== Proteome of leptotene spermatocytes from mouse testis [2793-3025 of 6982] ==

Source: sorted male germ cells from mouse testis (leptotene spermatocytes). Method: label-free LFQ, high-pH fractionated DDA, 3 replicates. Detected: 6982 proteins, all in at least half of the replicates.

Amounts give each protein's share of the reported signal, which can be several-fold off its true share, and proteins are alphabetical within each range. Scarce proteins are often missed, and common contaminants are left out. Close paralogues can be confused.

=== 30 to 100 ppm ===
Gene	Accession	Protein name
Aaas	P58742	Aladin
Acsf2	Q8VCW8	Medium-chain acyl-CoA ligase ACSF2, mitochondrial
Actr10	Q9QZB7	Actin-related protein 10
Adgb	G3UZ78	Androglobin
Adnp	Q9Z103	Activity-dependent neuroprotector homeobox protein
Aftph	Q80WT5	Aftiphilin
Akap10	O88845	A-kinase anchor protein 10, mitochondrial
Alg2	Q9DBE8	Alpha-1,3/1,6-mannosyltransferase ALG2
Als2	Q920R0	Alsin
Amdhd2	Q8JZV7	N-acetylglucosamine-6-phosphate deacetylase
Anapc2	Q8BZQ7	Anaphase-promoting complex subunit 2
Ankle2	Q6P1H6	Ankyrin repeat and LEM domain-containing protein 2
Ankrd44	B2RXR6	Serine/threonine-protein phosphatase 6 regulatory ankyrin repeat subunit B
Anpep	P97449	Aminopeptidase N
Anxa6	P14824	Annexin A6
Arfgap3	Q9D8S3	ADP-ribosylation factor GTPase-activating protein 3
Arhgap10	Q6Y5D8	Rho GTPase-activating protein 10
Arid4b	A2CG63	AT-rich interactive domain-containing protein 4B
Arl1	P61211	ADP-ribosylation factor-like protein 1
Asrgl1	Q8C0M9	Isoaspartyl peptidase/L-asparaginase
Ate1	Q9Z2A5	Arginyl-tRNA--protein transferase 1
Atp6v0a1	Q9Z1G4	V-type proton ATPase 116 kDa subunit a 1
Atp6v1g1	Q9CR51	V-type proton ATPase subunit G 1
Bag4	Q8CI61	BAG family molecular chaperone regulator 4
Bcs1l	Q9CZP5	Mitochondrial chaperone BCS1
Becn1	O88597	Beclin-1
Bin2	D3Z6Q9	Bridging integrator 2
Bltp1	A2AAE1	Bridge-like lipid transfer protein family member 1
Bltp3b	A2RSJ4	Bridge-like lipid transfer protein family member 3B
Blvra	Q9CY64	Biliverdin reductase A
Brat1	Q8C3R1	Integrator complex assembly factor BRAT1
Brdt	Q91Y44	Bromodomain testis-specific protein
Brwd1	Q921C3	Bromodomain and WD repeat-containing protein 1
Camk2g	Q923T9	Calcium/calmodulin-dependent protein kinase type II subunit gamma
Casp7	P97864	Caspase-7
Ccnh	Q61458	Cyclin-H
Cdc34	Q8CFI2	Ubiquitin-conjugating enzyme E2 R1
Cdk12	Q14AX6	Cyclin-dependent kinase 12
Cdyl	Q9WTK2	Chromodomain Y-like protein
Cep164	Q5DU05	Centrosomal protein of 164 kDa
Chd8	Q09XV5	Chromodomain-helicase-DNA-binding protein 8
Chmp7	Q8R1T1	Charged multivesicular body protein 7
Ciao1	Q99KN2	Probable cytosolic iron-sulfur protein assembly protein CIAO1
Clcc1	Q99LI2	Chloride channel CLIC-like protein 1
Clptm1	Q8VBZ3	Putative lipid scramblase CLPTM1
Cmss1	Q9CZT6	Protein CMSS1
Cnn2	Q08093	Calponin-2
Cpd	O89001	Carboxypeptidase D
Cpox	P36552	Oxygen-dependent coproporphyrinogen-III oxidase, mitochondrial
Crat	P47934	Carnitine O-acetyltransferase
Creb1	Q01147	Cyclic AMP-responsive element-binding protein 1
Cryl1	Q99KP3	Lambda-crystallin homolog
Cwc22	Q8C5N3	Pre-mRNA-splicing factor CWC22 homolog
Cyfip1	Q7TMB8	Cytoplasmic FMR1-interacting protein 1
Cyld	Q80TQ2	Ubiquitin carboxyl-terminal hydrolase CYLD
Cyp51a1	Q8K0C4	Lanosterol 14-alpha demethylase
Dbr1	Q923B1	Lariat debranching enzyme
Dcaf6	Q9DC22	DDB1- and CUL4-associated factor 6
Dcaf8	Q8N7N5	DDB1- and CUL4-associated factor 8
Ddx25	Q9QY15	ATP-dependent RNA helicase DDX25
Dennd10	Q9D8N2	DENN domain-containing protein 10
Dhrs1	Q99L04	Dehydrogenase/reductase SDR family member 1
Dmxl1	Q6PNC0	DmX-like protein 1
Dnajc17	Q91WT4	DnaJ homolog subfamily C member 17
Dnm3	Q8BZ98	Dynamin-3
Dnmt3b	O88509	DNA (cytosine-5)-methyltransferase 3B
Donson	Q9QXP4	Protein downstream neighbor of Son
Dpf2	Q61103	Zinc finger protein ubi-d4
Dpysl5	Q9EQF6	Dihydropyrimidinase-related protein 5
Drg2	Q9QXB9	Developmentally-regulated GTP-binding protein 2
Dtd1	Q9DD18	D-aminoacyl-tRNA deacylase 1
Dusp12	Q9D0T2	Dual specificity protein phosphatase 12
Eef2k	O08796	Eukaryotic elongation factor 2 kinase
Efcab5	A0JP43	EF-hand calcium-binding domain-containing protein 5
Eloa	Q8CB77	Elongin-A
Epm2aip1	Q8VEH5	EPM2A-interacting protein 1
Ergic2	Q9CR89	Endoplasmic reticulum-Golgi intermediate compartment protein 2
Ero1b	Q8R2E9	ERO1-like protein beta
Exosc3	Q7TQK4	Exosome complex component RRP40
Fbxo3	Q9DC63	F-box only protein 3
Fbxo6	Q9QZN4	F-box only protein 6
Fcho2	Q3UQN2	F-BAR domain only protein 2
Fkbp9	Q9Z247	Peptidyl-prolyl cis-trans isomerase FKBP9
Flii	Q9JJ28	Protein flightless-1 homolog
Flot1	O08917	Flotillin-1
Fnip1	Q68FD7	Folliculin-interacting protein 1
Fra10ac1	Q8BP78	Protein FRA10AC1 homolog
Gatad1	Q920S3	GATA zinc finger domain-containing protein 1
Gbe1	Q9D6Y9	1,4-alpha-glucan-branching enzyme
Gfer	P56213	FAD-linked sulfhydryl oxidase ALR
Gins3	Q9CY94	DNA replication complex GINS protein PSF3
Gns	Q8BFR4	N-acetylglucosamine-6-sulfatase
Gosr1	O88630	Golgi SNAP receptor complex member 1
Gosr2	O35166	Golgi SNAP receptor complex member 2
Gpatch11	Q3UFS4	G patch domain-containing protein 11
Gpsm1	Q6IR34	G-protein-signaling modulator 1
Hadh	Q61425	Hydroxyacyl-coenzyme A dehydrogenase, mitochondrial
Hexim1	Q8R409	Protein HEXIM1
Hif1an	Q8BLR9	Hypoxia-inducible factor 1-alpha inhibitor
Hist2h2aa1/H2ac20	Q6GSS7	Histone H2A type 2-A
Hormad2	Q5SQP1	HORMA domain-containing protein 2
Hspbp1	Q99P31	Hsp70-binding protein 1
Htatip2	Q9Z2G9	Protein HTATIP2
Htra2	Q9JIY5	Serine protease HTRA2, mitochondrial
Igf2bp3	Q9CPN8	Insulin-like growth factor 2 mRNA-binding protein 3
Imp3	Q921Y2	U3 small nucleolar ribonucleoprotein protein IMP3
Inpp5b	Q8K337	Type II inositol 1,4,5-trisphosphate 5-phosphatase
Khdrbs3	Q9R226	KH domain-containing, RNA-binding, signal transduction-associated protein 3
Kiaa0319l	Q8K135	Dyslexia-associated protein KIAA0319-like protein
Kif5a	P33175	Kinesin heavy chain isoform 5A
Kif7	B7ZNG0	Kinesin-like protein KIF7
Lamb2	Q61292	Laminin subunit beta-2
Ldb1	P70662	LIM domain-binding protein 1
Ltn1	Q6A009	E3 ubiquitin-protein ligase listerin
Lyrm4	Q8K215	LYR motif-containing protein 4
Magi3	Q9EQJ9	Membrane-associated guanylate kinase, WW and PDZ domain-containing protein 3
Magt1	Q9CQY5	Dolichyl-diphosphooligosaccharide--protein glycosyltransferase subunit MAGT1
Mak16	Q8BGS0	Protein MAK16 homolog
Mapkap1	Q8BKH7	Target of rapamycin complex 2 subunit MAPKAP1
Mcrip1	Q3UGS4	Mapk-regulated corepressor-interacting protein 1
Meaf6	Q2VPQ9	Chromatin modification-related protein MEAF6
Med27	Q9DB40	Mediator of RNA polymerase II transcription subunit 27
Mical1	Q8VDP3	[F-actin]-monooxygenase MICAL1
Mical3	Q8CJ19	[F-actin]-monooxygenase MICAL3
Mlec	Q6ZQI3	Malectin
Mpc2	Q9D023	Mitochondrial pyruvate carrier 2
Mrpl24	Q9CQ06	Large ribosomal subunit protein uL24m
Mrpl39	Q9JKF7	Large ribosomal subunit protein mL39
Mrpl45	Q9D0Q7	Large ribosomal subunit protein mL45
Mrps26	Q80ZS3	Small ribosomal subunit protein mS26
Mrtfb	P59759	Myocardin-related transcription factor B
Msra	Q9D6Y7	Mitochondrial peptide methionine sulfoxide reductase
Mtfr1l	Q9CWE0	Mitochondrial fission regulator 1-like
Mthfd2	P18155	Bifunctional methylenetetrahydrofolate dehydrogenase/cyclohydrolase, mitochondrial
Ncaph2	Q8BSP2	Condensin-2 complex subunit H2
Ncdn	Q9Z0E0	Neurochondrin
Ncor1	Q60974	Nuclear receptor corepressor 1
Ndufa3	Q9CQ91	NADH dehydrogenase [ubiquinone] 1 alpha subcomplex subunit 3
Ndufa7	Q9Z1P6	NADH dehydrogenase [ubiquinone] 1 alpha subcomplex subunit 7
Ndufb4	Q9CQC7	NADH dehydrogenase [ubiquinone] 1 beta subcomplex subunit 4
Ndufs5	Q99LY9	NADH dehydrogenase [ubiquinone] iron-sulfur protein 5
Nedd1	P33215	Protein NEDD1
Nemp1	Q6ZQE4	Nuclear envelope integral membrane protein 1
Neurl4	Q5NCX5	Neuralized-like protein 4
Nsd1	O88491	Histone-lysine N-methyltransferase, H3 lysine-36 specific
Nsmce3	Q9CPR8	Non-structural maintenance of chromosomes element 3 homolog
Nudt9	Q8BVU5	ADP-ribose pyrophosphatase, mitochondrial
Odf2	A3KGV1	Outer dense fiber protein 2
Ogfod3	Q9D136	2-oxoglutarate and iron-dependent oxygenase domain-containing protein 3
Paxbp1	P58501	PAX3- and PAX7-binding protein 1
Pdcd10	Q8VE70	Programmed cell death protein 10
Phactr4	Q501J7	Phosphatase and actin regulator 4
Phf8	Q80TJ7	Histone lysine demethylase PHF8
Phkg2	Q9DB30	Phosphorylase b kinase gamma catalytic chain, liver/testis isoform
Pip4k2b	Q80XI4	Phosphatidylinositol 5-phosphate 4-kinase type-2 beta
Pithd1	Q8BWR2	PITH domain-containing protein 1
Ppig	A2AR02	Peptidyl-prolyl cis-trans isomerase G
Ppm1b	P36993	Protein phosphatase 1B
Ppp1r12b	Q8BG95	Protein phosphatase 1 regulatory subunit 12B
Ppp2r5e	Q61151	Serine/threonine-protein phosphatase 2A 56 kDa regulatory subunit epsilon isoform
Ppt1	O88531	Palmitoyl-protein thioesterase 1
Prdm9	Q96EQ9	Histone-lysine N-methyltransferase PRDM9
Prkar2b	P31324	cAMP-dependent protein kinase type II-beta regulatory subunit
Prkrip1	Q9CWV6	PRKR-interacting protein 1
Prpsap1	Q9D0M1	Phosphoribosyl pyrophosphate synthase-associated protein 1
Psmd10	Q9Z2X2	26S proteasome non-ATPase regulatory subunit 10
Psme3ip1	Q91WE2	PSME3-interacting protein
Ptprf	A2A8L5	Receptor-type tyrosine-protein phosphatase F
Purb	O35295	Transcriptional regulator protein Pur-beta
Rad17	Q6NXW6	Cell cycle checkpoint protein RAD17
Ranbp9	P69566	Ran-binding protein 9
Rap1a	P62835	Ras-related protein Rap-1A
Rbbp9	O88851	Serine hydrolase RBBP9
Rbm12b1	Q80YR9	RNA-binding protein 12B-A
Rfk	Q8CFV9	Riboflavin kinase
Rpap1	Q80TE0	RNA polymerase II-associated protein 1
Rufy3	Q9D394	Protein RUFY3
Sap30bp	Q02614	SAP30-binding protein
Scai	Q8C8N2	Protein SCAI
Scamp1	Q8K021	Secretory carrier-associated membrane protein 1
Sephs1	Q8BH69	Selenide, water dikinase 1
Septin11	Q8C1B7	Septin-11
Sfswap	Q3USH5	Splicing factor, suppressor of white-apricot homolog
Shoc2	O88520	Leucine-rich repeat protein SHOC-2
Sin3b	Q62141	Paired amphipathic helix protein Sin3b
Slc25a5	P51881	ADP/ATP translocase 2
Smg6	P61406	Telomerase-binding protein EST1A
Smg7	Q5RJH6	Nonsense-mediated mRNA decay factor SMG7
Smyd4	Q8BTK5	Protein-lysine N-methyltransferase SMYD4
Sorl1	O88307	Sortilin-related receptor
Spag9	Q58A65	C-Jun-amino-terminal kinase-interacting protein 4
Spcs3	Q6ZWQ7	Signal peptidase complex subunit 3
Spg11	Q3UHA3	Spatacsin
Stam	P70297	Signal transducing adapter molecule 1
Stambp	Q9CQ26	STAM-binding protein
Stk24	Q99KH8	Serine/threonine-protein kinase 24
Stk25	Q9Z2W1	Serine/threonine-protein kinase 25
Strip1	Q8C079	Striatin-interacting protein 1
Strip2	Q8C9H6	Striatin-interacting proteins 2
Stxbp5	Q8K400	Syntaxin-binding protein 5
Swi5	Q8K3D3	DNA repair protein SWI5 homolog
Taf10	Q8K0H5	Transcription initiation factor TFIID subunit 10
Taf2	Q8C176	Transcription initiation factor TFIID subunit 2
Taf6l	Q8R2K4	TAF6-like RNA polymerase II p300/CBP-associated factor-associated factor 65 kDa subunit 6L
Taf9	Q8VI33	Transcription initiation factor TFIID subunit 9
Terf2ip	Q91VL8	Telomeric repeat-binding factor 2-interacting protein 1
Timm23	Q9WTQ8	Mitochondrial import inner membrane translocase subunit Tim23
Tle3	Q08122	Transducin-like enhancer protein 3
Tma16	Q9CR02	Translation machinery-associated protein 16
Tmed5	Q9CXE7	Transmembrane emp24 domain-containing protein 5
Tmem209	Q8BRG8	Transmembrane protein 209
Tmem214	Q8BM55	Transmembrane protein 214
Tmem33	Q9CR67	Transmembrane protein 33
Tmod3	Q9JHJ0	Tropomodulin-3
Tra2a	Q6PFR5	Transformer-2 protein homolog alpha
Trappc6b	Q9D289	Trafficking protein particle complex subunit 6B
Tsc22d1	P62500	TSC22 domain family protein 1
Uba5	Q8VE47	Ubiquitin-like modifier-activating enzyme 5
Ube2g1	P62254	Ubiquitin-conjugating enzyme E2 G1
Ube2s	Q921J4	Ubiquitin-conjugating enzyme E2 S
Ufsp2	Q99K23	Ufm1-specific protease 2
Uimc1	Q5U5Q9	BRCA1-A complex subunit RAP80
Uri1	Q3TLD5	Unconventional prefoldin RPB5 interactor
Usp11	Q99K46	Ubiquitin carboxyl-terminal hydrolase 11
Utp25	Q8BTT6	U3 small nucleolar RNA-associated protein 25 homolog
Uxs1	Q91XL3	UDP-glucuronic acid decarboxylase 1
Vps26b	Q8C0E2	Vacuolar protein sorting-associated protein 26B
Vps45	P97390	Vacuolar protein sorting-associated protein 45
Vwa8	Q8CC88	von Willebrand factor A domain-containing protein 8
Wdtc1	Q80ZK9	WD and tetratricopeptide repeats protein 1
Zmpste24	Q80W54	CAAX prenyl protease 1 homolog
Znf598	Q80YR4	E3 ubiquitin-protein ligase ZNF598
Zwint	Q9CQU5	Outer kinetochore KNL1 complex subunit ZWINT